kup – Probable potassium transport system protein Kup in Pseudomonas putida

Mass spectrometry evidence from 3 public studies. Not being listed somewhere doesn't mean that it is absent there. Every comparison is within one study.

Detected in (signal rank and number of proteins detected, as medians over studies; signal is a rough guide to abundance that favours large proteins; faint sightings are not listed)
• cultured cells: #1600 of 3700 (1 study)

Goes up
• 48 h vs 8 h in deepwell plates [Pseudomonas putida KT2440 engineered strain 2595]: 3.1-fold (n=3)
• 24 h vs 8 h in tubes [Pseudomonas putida KT2440 engineered strain 2595]: quantified only in tube 24 h (n=3)

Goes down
• L-malate added to D-alanine vs D-alanine alone [engineered Pseudomonas putida KT2440 strain grown in M9 minimal medium]: 2-fold (n=3)